Dynamin-1 (Dnm1), Mus musculus

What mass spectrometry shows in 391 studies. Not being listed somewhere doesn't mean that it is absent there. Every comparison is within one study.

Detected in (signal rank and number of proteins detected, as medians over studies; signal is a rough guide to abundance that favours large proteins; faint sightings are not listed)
  midbrain  rank 22 of 5100 (1 study)
  prefrontal cortex  rank 29 of 5600 (4 studies, 17 to 980)
  thalamus  rank 28 of 5200 (2 studies, 10 to 46)
  hippocampus  rank 30 of 4000 (48 studies, middle half 24 to 56)
  motor cortex  rank 23 of 2100 (1 study)
  cerebral cortex  rank 34 of 4400 (16 studies, middle half 30 to 81)
  corpus callosum  rank 40 of 5100 (2 studies, 25 to 55)
  brain  rank 39 of 4300 (47 studies, middle half 26 to 84)
  medial prefrontal cortex  rank 31 of 2400 (1 study)
  ventral tegmental area  rank 41 of 3200 (1 study)
  striatum  rank 53 of 4700 (11 studies, middle half 33 to 63)
  cortex  rank 42 of 2500 (5 studies, 17 to 120)
  Purkinje cells  rank 43 of 2600 (1 study)
  cultured hippocampal neurons  rank 61 of 4400 (1 study)
  caudate putamen  rank 45 of 1500 (1 study)
  hippocampal slice culture  rank 50 of 1800 (1 study)
  frontal cortex  rank 78 of 4200 (3 studies, 22 to 92)
  mixed forebrain culture  rank 71 of 3300 (1 study)
  nucleus accumbens  rank 52 of 1700 (4 studies, 36 to 84)
  cerebellum  rank 75 of 3400 (13 studies, middle half 49 to 120)
  hippocampal CA pyramidal cell layer  rank 79 of 3800 (1 study)
  hypothalamus  rank 85 of 3900 (9 studies, middle half 73 to 140)
  dentate gyrus  rank 86 of 3800 (2 studies, 54 to 120)
  hippocampal neurons  rank 120 of 8000 (1 study)
  forebrain  rank 96 of 4700 (2 studies, 25 to 170)
  medial forebrain bundle  rank 59 of 1500 (1 study)
  ventral mesencephalon  rank 60 of 1500 (1 study)
  spinal cord  rank 92 of 3300 (6 studies, 45 to 130)
  retina  rank 90 of 3000 (16 studies, middle half 56 to 190)
  brainstem  rank 120 of 5000 (2 studies, 110 to 120)
  neural retina  rank 140 of 6200 (2 studies, 87 to 200)
  dentate gyrus granule cell layer  rank 120 of 3700 (1 study)
  cortico-hippocampal neurons  rank 160 of 3800 (1 study)
  forebrain excitatory neurons  rank 210 of 4700 (1 study)
  nucleus pulposus  rank 250 of 4300 (1 study)
  primary neurons  rank 340 of 5000 (2 studies, 320 to 350)
  circle of Willis  rank 350 of 4000 (1 study)
  cerebral microvessels  rank 300 of 2300 (1 study)
  cortical neurons  rank 460 of 4800 (8 studies, middle half 140 to 680)
  IMG microglial cells  rank 600 of 8100 (1 study)
  sciatic nerve  rank 440 of 3900 (2 studies, 200 to 690)
  suprachiasmatic nucleus  rank 280 of 1500 (1 study)
  olfactory bulb  rank 520 of 3600 (3 studies, 25 to 520)
  NSC-34 cells  rank 780 of 6300 (1 study)
  cone photoreceptors  rank 330 of 1100 (1 study)
  cortical neurons (Mus musculus with West Nile virus)  rank 700 of 4800 (1 study)
  C2C12 cells  rank 900 of 7200 (1 study)
  brain interstitial fluid  rank 240 of 510 (1 study)
  hippocampal graft (Homo sapiens with Mus musculus)  rank 1000 of 7600 (1 study)
  astrocytes  rank 960 of 6200 (1 study)
  thoracic aorta  rank 1100 of 7900 (1 study)
  quadriceps muscle  rank 710 of 3100 (1 study)
  NIH-3T3 cells  rank 890 of 4600 (8 studies, middle half 650 to 1200)
  embryo head  rank 1200 of 7400 (1 study)
  Neuro-2a cells  rank 1200 of 6900 (3 studies, 810 to 2100)
  fibroblasts  rank 1200 of 6400 (2 studies, 620 to 1700)
  MIN6 cells  rank 1400 of 8300 (1 study)
  3T3-L1 adipocytes  rank 860 of 3000 (1 study)
  LLC cells  rank 1200 of 5500 (1 study)
  skin fibroblasts  rank 1200 of 5400 (1 study)
  forepaw  rank 980 of 3500 (1 study)
  peritoneal mast cells  rank 1200 of 4700 (1 study)
  inhibitory forebrain neurons  rank 1000 of 3800 (1 study)
  cerebrospinal fluid  rank 750 of 1900 (4 studies, 460 to 1200)
  rod photoreceptors  rank 590 of 1100 (1 study)
  subcutaneous white adipose tissue  rank 1600 of 5900 (2 studies)
  small intestine  rank 1600 of 6000 (2 studies, 1300 to 1800)
  gonadal white adipocytes  rank 1800 of 7600 (1 study)
  Th17 cells  rank 1200 of 3100 (1 study)
  skin  rank 1200 of 2700 (3 studies, 620 to 1800)
  neuroblastoma tumor  rank 2100 of 8200 (2 studies, 1700 to 2400)
  jejunum  rank 1900 of 6700 (2 studies, 1600 to 2200)
  TtT/GF cells  rank 1000 of 2000 (1 study)
  subcutaneous adipose tissue  rank 1900 of 6200 (2 studies)
  neural progenitor cells  rank 1200 of 2400 (1 study)
  tenocytes  rank 1900 of 6200 (1 study)
  T cells  rank 1600 of 4300 (2 studies, 1100 to 2100)
  stomach  rank 2200 of 7700 (3 studies, 2100 to 4500)
  colon (Mus musculus with Citrobacter rodentium)  rank 1700 of 4700 (1 study)
  tendon  rank 1400 of 3000 (2 studies, 940 to 1900)
  intestine  rank 2300 of 7800 (2 studies, 2100 to 2600)
  spleen  rank 2200 of 7000 (4 studies, 1800 to 3100)
  C2C12 myotubes  rank 2000 of 5400 (2 studies, 920 to 3100)
  calvaria  rank 1800 of 4600 (1 study)
  adipose tissue  rank 2200 of 6500 (1 study)
  diaphragm  rank 2200 of 6100 (1 study)
  large intestine  rank 2400 of 7300 (1 study)
  lung fibroblasts  rank 2300 of 7100 (1 study)
  back skin  rank 1700 of 3600 (1 study)
  skeletal muscle  rank 2000 of 5100 (4 studies, 1600 to 5500)
  NCU10K cells  rank 1700 of 3600 (1 study)
  forearm bone  rank 2300 of 6400 (1 study)
  calvarial osteoblasts  rank 2000 of 4800 (1 study)
  heart  rank 2100 of 5300 (6 studies, 360 to 3800)
  pelvis  rank 2300 of 6100 (1 study)
  cortical cultures (Mus musculus with Human alphaherpesvirus 1)  rank 1900 of 4100 (1 study)
  CD8+ T cells  rank 2600 of 7700 (3 studies, 1100 to 4000)
  neocortex  rank 2200 of 5100 (1 study)
  epididymal white adipose tissue  rank 2200 of 5500 (2 studies, 2100 to 2300)
  left ventricle  rank 2100 of 5000 (2 studies, 1600 to 2700)
  cortical cultures  rank 2000 of 4200 (1 study)
  embryonic fibroblasts  rank 2500 of 6400 (18 studies, middle half 1900 to 3200)
  visceral adipose tissue  rank 2500 of 6400 (2 studies, 2200 to 2700)
  glomeruli  rank 3100 of 9700 (1 study)
  gonadal adipose tissue  rank 2500 of 6400 (1 study)
  brain endothelial cells  rank 2300 of 5500 (3 studies, 1200 to 2900)
  femur  rank 2500 of 6200 (1 study)
  peritoneal exudate cells  rank 2200 of 4700 (1 study)
  cortical astrocytes  rank 2700 of 6500 (1 study)
  cortical GFP-negative cells  rank 2100 of 3900 (2 studies)
  embryonic cerebral cortex  rank 2700 of 6200 (2 studies, 2300 to 3100)
  CD4+ T cells  rank 3100 of 7500 (2 studies, 1800 to 4300)
  ovary  rank 3300 of 7900 (1 study)
  aorta  rank 2500 of 4400 (3 studies, 1900 to 2600)
  brown adipose tissue  rank 2500 of 4700 (5 studies, 990 to 3400)
  peritoneal macrophages  rank 3100 of 6800 (1 study)
  kidney  rank 3300 of 7400 (4 studies, 2800 to 5200)
  colon  rank 3600 of 8200 (2 studies, 2000 to 5200)
  heart left ventricle  rank 2900 of 5000 (1 study)
  primary myoblasts  rank 3100 of 6000 (1 study)
  ML-1 cells  rank 3400 of 7100 (1 study)
  bone marrow  rank 3600 of 7600 (2 studies, 3000 to 4300)
  microglia  rank 3300 of 6100 (8 studies, middle half 2700 to 3500)
  iKras PDAC cells  rank 3000 of 5100 (1 study)
  lung  rank 3800 of 8200 (6 studies, 2300 to 5000)
  pericytes  rank 3100 of 5000 (1 study)
  lung tumor  rank 3200 of 5000 (2 studies, 2900 to 3500)
  ileum  rank 3600 of 6100 (1 study)
  small intestine epithelium  rank 3300 of 4900 (1 study)
  MH22a cells  rank 3700 of 6300 (1 study)
  cardiac outflow tract  rank 3800 of 6200 (1 study)
  spinal cord macrophages  rank 4400 of 8400 (1 study)
  somites  rank 4600 of 7500 (1 study)
  anterior presomitic mesoderm  rank 4600 of 7500 (1 study)
  posterior presomitic mesoderm  rank 4800 of 7400 (1 study)
  testis  rank 5300 of 8900 (2 studies, 3800 to 6900)
  pancreas  rank 5300 of 7900 (1 study)

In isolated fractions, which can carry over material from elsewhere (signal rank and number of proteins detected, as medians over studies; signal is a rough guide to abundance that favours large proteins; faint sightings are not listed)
  cerebral cortex, synaptic fraction  rank 2 of 1700 (1 study)
  brain, synaptoneurosomes  rank 9 of 4300 (1 study)
  hippocampus, FACS-sorted mossy fiber synaptosomes  rank 11 of 2400 (1 study)
  brain, synaptic vesicles  rank 23 of 3100 (1 study)
  striatum synaptosomes, synaptosomes  rank 22 of 2500 (1 study)
  cerebral cortex, synaptosomes  rank 36 of 6400 (2 studies, 11 to 60)
  cerebral cortex, synaptoneurosomes  rank 33 of 5500 (2 studies, 23 to 43)
  brain, synaptosomes  rank 19 of 1800 (1 study)
  brain, amyloid plaques  rank 12 of 610 (1 study)
  striatum, crude synaptosomes  rank 18 of 830 (1 study)
  striatum, synaptosomes  rank 46 of 4300 (2 studies, 20 to 73)
  synaptosomes  rank 36 of 2300 (2 studies, 34 to 38)
  forebrain, integral membranes  rank 35 of 1900 (1 study)
  hippocampus, synaptosomes  rank 50 of 3900 (6 studies, 7 to 81)
  hippocampus, plaque penumbra 2  rank 17 of 440 (1 study)
  hippocampus, cytosol  rank 73 of 7800 (1 study)
  cerebral cortex, cytosol  rank 76 of 8200 (1 study)
  cerebellum, synaptic membranes  rank 50 of 3000 (1 study)
  spinal cord, insoluble fraction  rank 58 of 3800 (1 study)
  hippocampus, plaque penumbra 1  rank 20 of 360 (1 study)
  hippocampus, synaptic membranes  rank 61 of 2900 (1 study)
  inferior colliculus, synaptosome-enriched P2 fraction  rank 78 of 4700 (1 study)
  prefrontal cortex, synaptic membranes  rank 64 of 3100 (1 study)
  brain and spinal cord, myelin  rank 77 of 4400 (1 study)
  striatum, synaptic membranes  rank 63 of 2700 (2 studies, 48 to 78)
  hippocampus, senile plaques  rank 21 of 250 (1 study)
  brain, mitochondria  rank 66 of 2400 (3 studies, 63 to 270)
  hippocampus, autophagic vesicles  rank 61 of 1800 (1 study)
  hippocampus, P2 membrane fraction  rank 79 of 2900 (1 study)
  hippocampus, soluble fraction  rank 57 of 1500 (1 study)
  cerebral cortex, synaptic membranes  rank 64 of 1100 (1 study)
  brain, ribosomes  rank 45 of 340 (1 study)
  striatum, extracellular vesicles  rank 71 of 790 (1 study)
  striatum, synaptic mitochondria  rank 83 of 1000 (1 study)
  brain, membranes  rank 130 of 2300 (2 studies, 49 to 220)
  brain, myelin  rank 74 of 640 (5 studies, 43 to 110)
  retina, membranes  rank 180 of 2600 (2 studies, 67 to 300)
  frontal cortex, synaptosomes  rank 220 of 2800 (1 study)
  cerebellar neurons, axons  rank 140 of 1100 (1 study)
  brain, extracellular vesicles  rank 150 of 1300 (5 studies, 16 to 330)
  cortical neurons, axons  rank 190 of 1100 (1 study)
  cortical neurons, membranes  rank 270 of 1900 (1 study)
  tail tendon, high salt/SDS extract  rank 150 of 530 (1 study)
  retina photoreceptor segments, photoreceptor segments  rank 380 of 3000 (1 study)
  brain, nucleus  rank 500 of 3100 (1 study)
  retina outer nuclear layer, outer nuclear layer  rank 550 of 3200 (1 study)
  MC3T3-E1 cells, matrix vesicles  rank 480 of 1600 (1 study)
  bone marrow, membranes  rank 1100 of 8500 (1 study)
  tail tendon, soluble fraction  rank 640 of 2600 (1 study)
  C2C12 cells, cytoplasm  rank 1100 of 6900 (1 study)

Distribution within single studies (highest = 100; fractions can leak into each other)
  telencephalon 100, cerebellum 77, heart 44, lung 41, down to spleen 30
  brain 100, liver 8, kidney 8
  microglia 100, BV-2 cells 1
  brain 100, liver 11, kidney 10
  brain 100, subcutaneous white adipose tissue 2, small intestine 2, bone marrow 2, down to heart 1
  cone photoreceptors 100, retina 96, rod photoreceptors 41

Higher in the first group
  myelin purified from brains of mice; Fa2h knockout vs wild type, at 13 months of age: 1.6x (n=3)
  brain of C57BL/6J mice; 4 weeks vs 1 week of age: 4.4x (n=9)
  immortalized mouse embryonic fibroblasts; Clpp knockout vs control, both with non-targeting siRNA: 1.5x (n=3)
  immortalized mouse embryonic fibroblasts; Clpp knockout plus Lonp1 knockdown vs control: 1.8x (n=3)
  mouse EPP2 pancreatic cancer cells with doxycycline-induced Cas9; Ctu1 knockout vs control, both with 50 nM rapamycin: 1.8x (n=5)
  mouse EPP2 pancreatic cancer cells with doxycycline-induced Cas9; Elp3 knockout vs control, both with 50 nM rapamycin: 1.6x (n=5)
  mouse EPP2 pancreatic cancer cells with doxycycline-induced Cas9; 50 nM rapamycin (40 h) vs DMSO in Ctu1 knockout cells: 1.7x (n=5)
  mouse EPP2 pancreatic cancer cells with doxycycline-induced Cas9; 50 nM rapamycin (40 h) vs DMSO in Elp3 knockout cells: 1.7x (n=5)
  mini-gut organoids grown from mouse Lgr5+ intestinal stem cells in Matrigel; differentiated enterocyte-like state (Wnt inhibition with IWP-2) vs crypt-like state (Wnt stimulation with CHIR99021): 5.9x (n=3)
  mini-gut organoids grown in Matrigel from mouse Lgr5+ intestinal stem cells; differentiated (Wnt inhibition, IWP-2) vs crypt-like (Wnt stimulation, CHIR99021): 5.9x (n=3)
  kidney of C57BL/6J mice; 4 weeks vs 1 week of age: 2.3x (n=10)
  mouse MH22a hepatoma cells; tirapazamine-resistant subline (kept in 5 µM tirapazamine) vs parental line: 1.6x (n=3)
  neocortex lysate of CD-1 mice; E15.5 vs E14: 1.9x (n=3)
  neocortex lysate of CD-1 mice; P0 vs E17: 2.3x (n=3)
  murine T cells; hypoxia vs normoxia, wild type: 3.5x (n=4)

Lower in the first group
  conditioned medium of lethally irradiated mouse 3T3-J2 fibroblast feeder cells; low-quality vs standard-quality feeder layer, medium at 16 h: 2.4x (n=3)
  mouse C3H10T1/2 cells; Acly shRNA knockdown vs control: 1.9x (n=3)
  primary CD4+ T cells from mice transduced with an empty vector; CD3/CD28 activation for 24 h vs non-stimulated, empty vector: 1.7x (n=4)
  primary CD4+ T cells from mice transduced with an empty vector; CD3/CD28 activation for 48 h vs non-stimulated, empty vector: 2.4x (n=4)
  matrix vesicles isolated from extracellular matrix of MC3T3-E1 mouse osteoblast cultures; day 21 vs day 7 of osteogenic differentiation: 1.4x (n=3)
  mouse NIH-3T3 fibroblasts; valinomycin vs vehicle: 2x (n=3)
  sorted male germ cells from mouse testis; zygotene vs leptotene spermatocytes: 2x (n=3)
  subcutaneous white adipose tissue of adult male C57BL/6 mice; high-fat diet vs control diet: 2.1x (n=6)
  subcutaneous white adipose tissue of adult male C57BL/6 mice; high-fat diet in low responders vs control diet: 2x (n=5)

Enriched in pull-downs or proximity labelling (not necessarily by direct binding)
  anti-FLAG pull-downs from hippocampus of P150 mice; PSD95-FLAG pull-down vs no-FLAG control: 6.9x (n=3)
  streptavidin pull-downs of TurboID-biotinylated proteins from hippocampus-cortex of adult C57BL/6J mice expressing TurboID in neurons after 5 days of biotin in drinking water; BIN1 isoform 1-TurboID vs cytosolic TurboID proximity labeling: 2.7x (n=9)
  streptavidin pull-downs from striatum of adult mice with APEX2 expressed in dopaminergic neurons; APEX2 labeling vs APEX2-negative control: 8.6x (n=4)

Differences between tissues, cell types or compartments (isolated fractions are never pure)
  Mus musculus brain; MDVs vs parental mitochondria, PINK1 wild-type: 17x lower (n=3)
  Mus musculus brain; MDVs vs parental mitochondria, PINK1 knockout: 35x lower (n=3)
  Mus musculus; isolated brain endothelial cells vs full brain tissue: 49x lower (n=4)
  Mus musculus; villi vs crypts, both pair-fed: 1.8x higher (n=7)
  Mus musculus; kidney vs brain: 13x lower (n=2)
  Mus musculus; kidney vs brain: 9.9x lower (n=2)
  Mus musculus; liver vs brain: 12x lower (n=2)
  Mus musculus; liver vs brain: 9.4x lower (n=2)
  Mus musculus nuclear extract; lung vs liver, ZT7: 2.1x higher (n=3)
  Mus musculus; outer nuclear layer vs photoreceptor segments, in control mice: 1.7x lower (n=6)

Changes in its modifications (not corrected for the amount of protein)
  S512 phosphorylation (P39053): hippocampus of adult male C57BL/6N mice; pilocarpine-induced status epilepticus vs mock treatment, both 4 h after, diazepam given to both: 1.3x higher (n=4)
  S774 phosphorylation (P39053): cultured hippocampal neurons from mouse embryos (DIV21); high KCl (56 mM, 5 min) vs low KCl (5.6 mM, 5 min): 2.1x lower (n=4)
  S777 phosphorylation (P39053): cultured hippocampal neurons from mouse embryos (DIV21); high KCl (56 mM, 5 min) vs low KCl (5.6 mM, 5 min): 1.4x lower (n=4)
  S778 phosphorylation (P39053): cultured hippocampal neurons from mouse embryos (DIV21); high KCl (56 mM, 5 min) vs low KCl (5.6 mM, 5 min): 1.5x lower (n=4)
  S795 phosphorylation (P39053): cultured hippocampal neurons from mouse embryos (DIV21); high KCl (56 mM, 5 min) vs low KCl (5.6 mM, 5 min): 1.7x lower (n=4)
  S822 phosphorylation (P39053): cultured hippocampal neurons from mouse embryos (DIV21); high KCl (56 mM, 5 min) vs low KCl (5.6 mM, 5 min): 1.7x lower (n=4)
  S822 phosphorylation (P39053): mouse NMuMG mammary epithelial cells stably expressing the indicated construct; Fgfr2 lacking exon 18 fused to Bicc1 vs full-length Fgfr2 fused to Bicc1: 1.8x higher (n=3)
  T776 phosphorylation (P39053): cultured hippocampal neurons from mouse embryos (DIV21); high KCl (56 mM, 5 min) vs low KCl (5.6 mM, 5 min): 2.8x lower (n=4)